**GSTM3 (Glutathione S-transferase), Canis lupus**

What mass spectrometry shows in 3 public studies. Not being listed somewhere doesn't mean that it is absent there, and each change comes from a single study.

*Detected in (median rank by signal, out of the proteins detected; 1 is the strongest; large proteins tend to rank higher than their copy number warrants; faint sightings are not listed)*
  endothelial colony-forming cells	#1700 of 7200 (1 study)

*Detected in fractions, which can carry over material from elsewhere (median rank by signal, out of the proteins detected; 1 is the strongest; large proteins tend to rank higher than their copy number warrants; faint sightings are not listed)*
  cerebrospinal fluid, extracellular vesicles	#130 of 1300 (1 study)
  cerebrospinal fluid, SEC fraction 4	#280 of 1100 (1 study)
  dog uterine stromal cells, extracellular vesicles	#420 of 2200 (1 study)

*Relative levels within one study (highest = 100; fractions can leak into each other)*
  fractions of cerebrospinal fluid: extracellular vesicles 100, SEC fraction 4 25, SEC fraction 5 3, whole 1, down to depleted of abundant proteins 1

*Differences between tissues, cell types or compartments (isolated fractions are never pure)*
  SEC fraction 3 (EV-enriched) vs intact CSF — pooled cerebrospinal fluid from dogs — 170-fold higher (n=3)
  SEC fraction 3 vs SEC fraction 4 — pooled cerebrospinal fluid from dogs — 4.1-fold higher (n=3)
  SEC fraction 3 vs SEC fraction 5 — pooled cerebrospinal fluid from dogs — 24-fold higher (n=3)